**smu-2 Smu-2 suppressor of mec-8 and unc-52 protein, Caenorhabditis elegans [Q9N4U5]**

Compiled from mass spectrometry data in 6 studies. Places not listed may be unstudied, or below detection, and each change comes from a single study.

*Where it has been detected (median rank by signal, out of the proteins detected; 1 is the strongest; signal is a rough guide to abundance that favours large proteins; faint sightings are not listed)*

• young adult | rank 2700 of 5200 (2 studies, 2600 to 2700)
• whole organism | rank 3000 of 4900 (2 studies, 2400 to 3700)

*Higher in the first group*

• day 5 vs day 1 of adulthood, wild type, in whole adult C. elegans worms: 1.9× (n=4)

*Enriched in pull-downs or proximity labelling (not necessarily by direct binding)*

• GFP-CMTR-1 pull-down vs control beads, in anti-GFP nanobody pull-downs from embryo extracts of C. elegans expressing GFP-3xFLAG-CMTR-1: quantified only in GFP-CMTR-1 IP (n=4)